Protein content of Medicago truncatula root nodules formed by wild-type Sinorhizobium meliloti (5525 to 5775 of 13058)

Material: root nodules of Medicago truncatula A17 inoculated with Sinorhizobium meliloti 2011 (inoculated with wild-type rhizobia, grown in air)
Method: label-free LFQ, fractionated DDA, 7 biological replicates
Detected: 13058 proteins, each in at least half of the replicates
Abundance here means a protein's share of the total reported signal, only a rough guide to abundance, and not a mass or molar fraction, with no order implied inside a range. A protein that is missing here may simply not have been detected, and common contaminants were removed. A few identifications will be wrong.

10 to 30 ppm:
id	protein id	description	matched species
11405167	G7L6M1	50S ribosomal protein L5P	Medicago truncatula
11405441	G7K3X2	Putative alpha/Beta hydrolase, strigolactone esterase D14 family	Medicago truncatula
11405683	G7JTZ0	Glyoxysomal malate dehydrogenase	Medicago truncatula
11405829	G7K410	Putative transcription regulator SWI/SNF-BAF60b family	Medicago truncatula
11406007	G7KV02	UDP-glucosyltransferase family protein	Medicago truncatula
11406828	G7JV38	Beta-ureidopropionase-like protein	Medicago truncatula
11407925	G7JK60	Cu/Zn-superoxide dismutase copper chaperone	Medicago truncatula
11408117	Q1SN19	Putative transcription factor WD40-like family	Medicago truncatula
11408474	G7I409	Nudix hydrolase-like protein	Medicago truncatula
11410113	G7KV03	Putative soyasapogenol B glucuronide galactosyltransferase	Medicago truncatula
11410953	G7KE78	Ubiquinol oxidase	Medicago truncatula
11411607	G7J7R5	Kinesin motor catalytic domain protein	Medicago truncatula
11411838	G7L8K1	Plant acid phosphatase	Medicago truncatula
11413122	G7KPT9	Aldose 1-epimerase	Medicago truncatula
11413327	G7KTL0	DNA-binding protein SMUBP-2	Medicago truncatula
11413349	G7JU07	Octicosapeptide/phox/Bem1p (PB1) domain protein	Medicago truncatula
11414620	B7FMJ2	Pre-mRNA-splicing factor ini1	Medicago truncatula
11415001	G7JXW1	26S proteasome non-ATPase regulatory subunit 10	Medicago truncatula
11415345	G7J7R8	Cytosolic Fe-S cluster assembly factor NARFL-like protein	Medicago truncatula
11415666	G7I853	Cyclin H, putative	Medicago truncatula
11415955	G7IL24	E3 ubiquitin-protein ligase UPL6	Medicago truncatula
11416610	G7LEN1	Serine/threonine-protein phosphatase	Medicago truncatula
11416822	A2Q664	30S ribosomal protein S6	Medicago truncatula
11418083	B7FMT6	Putative rab5-interacting protein family	Medicago truncatula
11418778	G7JM76	Cyclin-dependent kinases regulatory subunit	Medicago truncatula
11418875	G7I4R1	Cryptochrome 2B apoprotein	Medicago truncatula
11419145	G7KRN9	Putative strictosidine synthase transcription factor WD40-like family	Medicago truncatula
11419603	G7IZG5	ARM repeat CCCH-type zinc finger protein	Medicago truncatula
11420126	G7IU62	Alpha-L-fucosidase-like protein	Medicago truncatula
11420325	G7L214	Polypyrimidine tract-binding-like protein	Medicago truncatula
11420530	G7JZX6	Uncharacterized protein	Medicago truncatula
11421306	G7K7I0	O-glycosyl hydrolase family 17 protein	Medicago truncatula
11421342	A5H2U6	High affinity inorganic phosphate transporter	Medicago truncatula
11422261	G7IAR3	RNA-binding (RRM/RBD/RNP motif) family protein	Medicago truncatula
11422514	G7J6H1	Transmembrane protein, putative	Medicago truncatula
11422947	G7I367	Putative R3H domain, SUZ domain-containing protein	Medicago truncatula
11423049	G7JAY7	Putative TLDc domain-containing protein	Medicago truncatula
11423678	G7JAD5	Like-COV protein	Medicago truncatula
11423768	G7JZ43	Cytochrome b5-like heme/steroid-binding domain protein	Medicago truncatula
11424803	G7KJE1	Cytochrome P450 family 82 protein	Medicago truncatula
11425326	G7KJF3	Cytochrome P450 family 82 protein	Medicago truncatula
11426135	B7FMF6	Polyketide cyclase/dehydrase and lipid transporter	Medicago truncatula
11426236	G7L3E0	DUF247 domain protein	Medicago truncatula
11426766	G7JB42	Cellulose synthase	Medicago truncatula
11426775	G7K3E9	Ubiquinone biosynthesis O-methyltransferase, mitochondrial	Medicago truncatula
11427217	A0A072VAG1	Uncharacterized protein	Medicago truncatula
11427228	G7KWF4	Endonuclease or glycosyl hydrolase, putative	Medicago truncatula
11427230	G7JY17	Dihydropterin pyrophosphokinase/dihydropteroate synthase	Medicago truncatula
11428070	G7I6G4	BZIP transcription factor	Medicago truncatula
11429118	G7KX93	CAZy family GT29 glycosyltransferase	Medicago truncatula
11429564	B7FI72	Putative ribosome recycling factor	Medicago truncatula
11429826	G7K7J7	Calcineurin-metallo-phosphoesterase-like protein	Medicago truncatula
11430201	G7IYA9	Peptide/nitrate transporter plant	Medicago truncatula
11430551	G7KYP4	Endo-beta-mannosidase-like mannosylglycoprotein	Medicago truncatula
11431027	G7IE85	Thioredoxin-like protein	Medicago truncatula
11431307	A2Q337	PWWP	Medicago truncatula
11431815	G7J6D3	Putative transcription factor WD40-like family	Medicago truncatula
11432933	G7IHV8	BZIP transcription factor	Medicago truncatula
11433129	G7JZ35	Putative ureide permease	Medicago truncatula
11434046	G7LJ09	Midasin	Medicago truncatula
11436188	G7K7W9	Cytochrome c	Medicago truncatula
11436301	A2Q5Q4	Glycoside hydrolase, family 17	Medicago truncatula
11436420	G7KY86	Plant/F17O14-7 protein	Medicago truncatula
11436748	G7LC91	Cellulose synthase	Medicago truncatula
11437941	G7KWA0	Gamma-tubulin complex component	Medicago truncatula
11438321	G7IP46	Nucleoporin protein Ndc1-Nup	Medicago truncatula
11439438	G7KIR6	Putative peptidase Do	Medicago truncatula
11439568	G7JJ89	Glucan endo-1,3-beta-glucosidase-like protein	Medicago truncatula
11439887	G7J4Q1	Endoglucanase	Medicago truncatula
11439952	G7LBB9	RNA cytidine acetyltransferase	Medicago truncatula
11442029	G7KRS7	Putative spermatogenesis-associated protein	Medicago truncatula
11442426	G7LF19	PPR containing plant protein	Medicago truncatula
11442457	G7KI14	DNA-directed RNA polymerase I, II	Medicago truncatula
11443066	G7KC04	2-C-methyl-D-erythritol 2,4-cyclodiphosphate synthase	Medicago truncatula
11444357	G7IN27	Metaxin-like protein	Medicago truncatula
25479554	A0A072TJ92	Importin 9	Medicago truncatula
25480207	A0A072TGZ0	BAG family molecular chaperone regulator-like protein	Medicago truncatula
25480542	A0A072TSF3	DNA topoisomerase I	Medicago truncatula
25482365	A0A072VQM1	Polypyrimidine tract-binding-like protein	Medicago truncatula
25482457	A0A072VQV6	Eukaryotic aspartyl protease family protein	Medicago truncatula
25482492	A0A072VGI7	Pathogenesis-related protein bet V I family protein	Medicago truncatula
25482569	A0A072VR84	Putative alpha,alpha-trehalose-phosphate synthase (UDP-forming), Trehalose-phosphatase	Medicago truncatula
25482767	A0A072VHJ4	Caffeic acid O-methyltransferase	Medicago truncatula
25483152	A0A072VGX0	Fe-S metabolism associated protein SufE	Medicago truncatula
25483583	A0A072VJJ5	Fatty acyl-CoA reductase	Medicago truncatula
25483805	A0A072VK55	Condensation domain protein	Medicago truncatula
25484110	A0A072VLB2	Arginine biosynthesis bifunctional protein ArgJ, chloroplastic	Medicago truncatula
25484381	A0A072VLF9	Plant acid phosphatase	Medicago truncatula
25484382	A0A072VML2	Thionin-like protein	Medicago truncatula
25484702	A0A072VM73	Putative xaa-Pro aminopeptidase	Medicago truncatula
25485483	A0A072VR88	Fiber protein Fb34	Medicago truncatula
25486201	A0A072V5J3	Endoplasmic reticulum transmembrane protein	Medicago truncatula
25486320	A0A072V4Y7	Putative cellular retinaldehyde binding/alpha-tocopherol transport, GOLD domain, CRAL/TRIO	Medicago truncatula
25487306	A0A072V9F9	MAP kinase	Medicago truncatula
25487480	A0A072VBY9	Eukaryotic aspartyl protease family protein	Medicago truncatula
25487481	A0A072VA73	Serine kinase-like protein	Medicago truncatula
25487531	A0A072VAB3	Peptidyl-prolyl cis-trans isomerase, putative	Medicago truncatula
25487704	A0A072VM07	DnaJ heat shock family protein	Medicago truncatula
25488724	A0A072UVR8	Serine/Threonine kinase family protein	Medicago truncatula
25488811	A0A072UV09	Putative xyloglucan 6-xylosyltransferase	Medicago truncatula
25489936	G8A2A9	3-oxo-delta(4,5)-steroid 5-beta-reductase-like protein	Medicago truncatula
25490245	B7FM96	Putative DNA helicase	Medicago truncatula
25490286	A0A072V3Q4	Uncharacterized protein	Medicago truncatula
25490310	A0A072V3U8	Plant regulator RWP-RK family protein	Medicago truncatula
25490343	A0A072V336	Histone deacetylase	Medicago truncatula
25490508	Q6J739	AML1	Medicago truncatula
25490587	A0A072UX74	HXXXD-type acyl-transferase family protein	Medicago truncatula
25491651	A0A072UTC1	Cytochrome P450 family 71 protein	Medicago truncatula
25492254	A0A072UKA3	Bifunctional nitrilase/nitrile hydratase NIT4B	Medicago truncatula
25492412	A0A072ULQ7	Putative mitochondrial carrier domain-containing protein	Medicago truncatula
25493044	A0A072UME8	ATP synthase F1 complex assembly factor	Medicago truncatula
25493542	A0A072V0A2	Putative lysosomal Pro-Xaa carboxypeptidase	Medicago truncatula
25493763	A0A072UR73	Inositol-tetrakisphosphate 1-kinase	Medicago truncatula
25493974	A0A072UR54	DNA helicase	Medicago truncatula
25494096	A0A072V2I3	Pumilio-like protein	Medicago truncatula
25494266	A0A072V357	Putative tetraspanin/Peripherin	Medicago truncatula
25494748	A0A072UQ46	Phytochrome and flowering time regulatory protein	Medicago truncatula
25495871	A0A072UIF9	Transmembrane amino acid transporter family protein	Medicago truncatula
25496850	A0A072UC59	Putative SNARE-complex protein Syntaxin-18	Medicago truncatula
25497281	A0A072UB59	AGC family Serine/Threonine kinase family protein	Medicago truncatula
25498622	A0A072TZT0	PRA1 family protein	Medicago truncatula
25499018	A0A072U1P8	Putative S-adenosyl-L-methionine-dependent methyltransferase	Medicago truncatula
25499214	A0A072UDK3	ABA-inducible bHLH-type transcription factor	Medicago truncatula
25499302	A0A072U4F2	TPR superfamily protein	Medicago truncatula
25500528	A0A072TNQ0	Iron-regulated ABC transporter membrane component SufB	Medicago truncatula
25500933	I3S8I0	Eukaryotic translation initiation factor 3 subunit G	Medicago truncatula
25501148	I3T217	Polyketide cyclase/dehydrase and lipid transporter	Medicago truncatula
25501157	A0A072TR16	Hsp20/alpha crystallin family protein	Medicago truncatula
25501552	A0A072TSA1	Putative hexosyltransferase	Medicago truncatula
25502320	A0A072TNH6	Methyltransferase	Medicago truncatula
A0A072TN70	A0A072TN70	NAD(P)-binding rossmann-fold protein	Medicago truncatula
A0A072TQP2	A0A072TQP2	Homogentisate 1,2-dioxygenase	Medicago truncatula
A0A072TTN0	A0A072TTN0	Electron transport SCO1/SenC family protein, putative	Medicago truncatula
A0A072U207	A0A072U207	Bacteriochlorophyll synthase, putative	Medicago truncatula
A0A072U5M5	A0A072U5M5	Putative NAD(P)H oxidase (H(2)O(2)-forming)	Medicago truncatula
A0A072U5Y3	A0A072U5Y3	Disease resistance protein (TIR-NBS-LRR class)	Medicago truncatula
A0A072U930	A0A072U930	Major intrinsic protein (MIP) family transporter	Medicago truncatula
A0A072UAB4	A0A072UAB4	Post-GPI attachment to proteins factor 3	Medicago truncatula
A0A072UAX4	A0A072UAX4	Non-specific serine/threonine protein kinase	Medicago truncatula
A0A072UDL3	A0A072UDL3	Sucrose nonfermenting 1(SNF1)-related kinase	Medicago truncatula
A0A072UEU5	A0A072UEU5	ATP-binding protein, putative	Medicago truncatula
A0A072UIC2	A0A072UIC2	Exosome complex exonuclease RRP6	Medicago truncatula
A0A072UM27	A0A072UM27	Polyol/monosaccharide transporter 1	Medicago truncatula
A0A072UQ45	A0A072UQ45	Nucleosome/chromatin assembly factor group protein	Medicago truncatula
A0A072UTS0	A0A072UTS0	Alpha/beta-hydrolase superfamily protein	Medicago truncatula
A0A072UUK2	A0A072UUK2	Mitotic spindle assembly checkpoint protein, putative	Medicago truncatula
A0A072VA05	A0A072VA05	31 kDa ribonucleoprotein	Medicago truncatula
A0A072VHG6	A0A072VHG6	Nodule-specific Glycine Rich Peptide MtNodGRP2D	Medicago truncatula
A0A072VJC5	A0A072VJC5	Serine/Threonine-kinase Nek7-like protein	Medicago truncatula
A0A072VPD0	A0A072VPD0	Arsenical pump-driving ATPase-like protein	Medicago truncatula
A9YVC3	A9YVC3	3-hydroxy-3-methylglutaryl coenzyme A reductase	Medicago truncatula
agaL2	agaL2	putative alpha-galactosidase (melibiase)	Sinorhizobium meliloti
araA	araA	Arabinose ABC transporter,periplasmic solute-binding protein	Sinorhizobium meliloti
arcB	arcB	ArcB,ornithine carbamoyltransferase,catabolic	Sinorhizobium meliloti
ate	ate	Putative arginyl-tRNA--protein transferase	Sinorhizobium meliloti
B7FH41	B7FH41	Putative ribosomal protein S8	Medicago truncatula
B7FN82	B7FN82	Mps one binder kinase activator-like protein 1A	Medicago truncatula
cobN	cobN	putative Aerobic cobaltochelatase CobN subunit	Sinorhizobium meliloti
corA1	corA1	putative magnesium and cobalt transport transmembrane protein	Sinorhizobium meliloti
CRE1	G7LCC3	Histidine kinase CRE1	Medicago truncatula
CYP711A12	Q2MIZ8	Cytochrome P450 family protein	Medicago truncatula
FAAH	G7ISB0	Fatty acid amide hydrolase	Medicago truncatula
feuQ	feuQ	putative sensor histidine kinase	Sinorhizobium meliloti
fixI1	fixI1		Sinorhizobium meliloti
G7I766	G7I766	Phosphotransferase	Medicago truncatula
G7IQL5	G7IQL5	GPI-anchor transamidase-like protein	Medicago truncatula
G7J354	G7J354	Putative coilin	Medicago truncatula
G7J3M1	G7J3M1	SAC3/GANP/Nin1/mts3/eIF-3 p25 family protein	Medicago truncatula
G7J7E9	G7J7E9	Starch synthase, chloroplastic/amyloplastic	Medicago truncatula
G7JA74	G7JA74	Putative cysteine desulfurase, Selenocysteine lyase	Medicago truncatula
G7JC45	G7JC45	E3 ubiquitin-protein ligase RGLG2-like protein	Medicago truncatula
G7JEW5	G7JEW5	p-loop nucleoside triphosphate hydrolase superfamily protein	Medicago truncatula
G7JIM7	G7JIM7	Kinesin motor catalytic domain protein	Medicago truncatula
G7JLE1	G7JLE1	Purple acid phosphatase	Medicago truncatula
G7JWZ8	G7JWZ8	Plant nuclear matrix protein	Medicago truncatula
G7K3U1	G7K3U1	Molybdenum cofactor biosynthesis protein MoaC	Medicago truncatula
G7K5E9	G7K5E9	Beta-amylase	Medicago truncatula
G7K9E3	G7K9E3	Methylesterase	Medicago truncatula
G7KDI6	G7KDI6	Pterin-4-alpha-carbinolamine dehydratase	Medicago truncatula
G7KER0	G7KER0	Putative PH domain-containing protein	Medicago truncatula
G7KEY2	G7KEY2	Phosphopantetheine adenylyltransferase	Medicago truncatula
G7KQK8	G7KQK8	Cytochrome P450 family monooxygenase	Medicago truncatula
G7KRK3	G7KRK3	Glucosamine-fructose-6-phosphate aminotransferase	Medicago truncatula
G7KXS7	G7KXS7	No exine formation protein	Medicago truncatula
G7L940	G7L940	GDSL-like lipase/acylhydrolase	Medicago truncatula
G7LEX7	G7LEX7	Glycosylphosphatidylinositol anchor attachment-like protein	Medicago truncatula
G7LJ51	G7LJ51	Cytochrome P450 family 72 protein	Medicago truncatula
gst6	gst6	Putative glutathione S-transferase	Sinorhizobium meliloti
IAR33	Q0GXX5	Auxin conjugate hydrolase	Medicago truncatula
ID:35936421	ID:35936421	Putative glycosyl transferase	Sinorhizobium meliloti
ID:35965255	ID:35965255	hypothetical protein	Sinorhizobium meliloti
ID:35965280	ID:35965280	Putative D-fucose,pyruvic acid or L-fucose ABC transporter,periplasmic substrate-binding component	Sinorhizobium meliloti
ID:35965301	ID:35965301	Putative nucleotidyl transferase	Sinorhizobium meliloti
ID:35965457	ID:35965457	Putative taurine,valine,isoleucine and leucine ABC transporter,ATP-binding component	Sinorhizobium meliloti
ID:35965554	ID:35965554	hypothetical protein	Sinorhizobium meliloti
ID:35965557	ID:35965557	Putative nudix hydrolase family protein	Sinorhizobium meliloti
ID:35965573	ID:35965573	Hypothetical protein	Sinorhizobium meliloti
ID:35965784	ID:35965784	Hypothetical protein	Sinorhizobium meliloti
ID:35966777	ID:35966777	hypothetical protein	Sinorhizobium meliloti
ID:35967018	ID:35967018	Sugar epimerase	Sinorhizobium meliloti
ID:35967206	ID:35967206	Putative hydrolase	Sinorhizobium meliloti
ID:35967258	ID:35967258	Deoxyguanosinetriphosphate triphosphohydrolase	Sinorhizobium meliloti
ID:35967359	ID:35967359	hypothetical protein	Sinorhizobium meliloti
ID:35967588	ID:35967588	hypothetical protein	Sinorhizobium meliloti
ID:35967660	ID:35967660	Putative sensor histidine kinase transmembrane protein	Sinorhizobium meliloti
ID:35967819	ID:35967819	putative oxidoreductase	Sinorhizobium meliloti
ID:35967820	ID:35967820	putative dehydrogenase	Sinorhizobium meliloti
ID:35967828	ID:35967828	putative transcriptional regulator	Sinorhizobium meliloti
ID:35967924	ID:35967924	Putative glycosyltransferase	Sinorhizobium meliloti
ID:35968057	ID:35968057	Putative oxidoreductase	Sinorhizobium meliloti
ID:35968223	ID:35968223	Putative polyol ABC transporter,periplasmic solute-binding component	Sinorhizobium meliloti
ID:35968366	ID:35968366	hypothetical protein	Sinorhizobium meliloti
ID:35968460	ID:35968460	hypothetical protein	Sinorhizobium meliloti
ID:35968931	ID:35968931	putative 5-nucleotidase precursor (signal peptide) protein	Sinorhizobium meliloti
livM	livM	ABC-type branched-chain amino acid transport system,permease component	Sinorhizobium meliloti
metH	metH	putative 5-methyltetrahydrofolate--homocysteine methyltransferase (methionine synthase,vitamin-B12 dependent isozyme) protein	Sinorhizobium meliloti
mexE2	mexE2	Putative multidrug efflux system transmembrane protein	Sinorhizobium meliloti
mocF	mocF	Putative ferredoxin reductase	Sinorhizobium meliloti
moeB	moeB	putative Molybdopterin biosynthesis protein	Sinorhizobium meliloti
mraY	mraY	putative phospho-N-acetylmuramoyl-pentapeptide transferase	Sinorhizobium meliloti
msrA3	msrA3	Peptide methionine sulfoxide reductase	Sinorhizobium meliloti
MTR_0002s0650	A0A072TW18	F0F1-type ATP synthase, beta subunit	Medicago truncatula
MTR_1g030265	A0A072VGH1	GDSL-like lipase/acylhydrolase	Medicago truncatula
MTR_1g031820	A0A072VFI7	Exosome complex exonuclease RRP41	Medicago truncatula
MTR_1g104500	G7ID60	Putative 5-nucleotidase	Medicago truncatula
MTR_2g012810	G7INY5	LisH and RanBPM domain protein	Medicago truncatula
MTR_2g098420	G7IUF8	IRK-interacting protein	Medicago truncatula
MTR_3g069870	G7JAL7	Nodule Cysteine-Rich (NCR) secreted peptide	Medicago truncatula
MTR_3g086150	G7J2J8	Putative six-bladed beta-propeller, TolB	Medicago truncatula
MTR_3g117490	G7J7T1	Zinc finger CCCH domain protein	Medicago truncatula
MTR_3g118350	G7J994	Axoneme-associated protein mst101, putative	Medicago truncatula
MTR_4g012800	G7JJD0	Putative translation machinery associated TMA7	Medicago truncatula
MTR_4g068710	A0A072UL16	Import receptor subunit TOM6-like protein	Medicago truncatula
MTR_4g071090	G7JIL6	DNA helicase	Medicago truncatula
MTR_4g112015	A0A072UQY3	tRNA (guanine(37)-N1)-methyltransferase	Medicago truncatula
MTR_4g117660	A0A072URB1	Amine oxidase	Medicago truncatula
MTR_5g095820	G7KEF8	Aicarft/IMPCHase bienzyme family protein	Medicago truncatula
MTR_6g022560	A0A072UI03	Transmembrane protein, putative	Medicago truncatula
MTR_6g071360	G7KQC8	Extra-large GTP-binding protein	Medicago truncatula
MTR_6g477780	A0A072UCR1	Beta-amylase	Medicago truncatula
MTR_8g073890	G7L9G0	Phosphopantetheine adenylyltransferase	Medicago truncatula
MTR_8g081640	A0A072TT11	Putative transcription factor C3H family	Medicago truncatula
ppnK	ppnK	putative inorganic polyphosphate/ATP-NAD kinase	Sinorhizobium meliloti
proB1	proB1	putative glutamate 5-kinase	Sinorhizobium meliloti
puuB	puuB	Putative gamma-glutamylputrescine oxidoreductase	Sinorhizobium meliloti
Q1SN03	Q1SN03	Mitogen-activated protein kinase	Medicago truncatula
Q2HU25	Q2HU25	Dihydrolipoamide dehydrogenase	Medicago truncatula
rctA	rctA	Putative transcription regulator of the conjugative ability of the symbiotic plasmid	Sinorhizobium meliloti
rimJ	rimJ	putative ribosomal-protein-alanine acetyltransferase	Sinorhizobium meliloti
ruvB	ruvB	putative holliday junction DNA helicase	Sinorhizobium meliloti
sthA	sthA	putative soluble pyridine nucleotide transhydrogenase	Sinorhizobium meliloti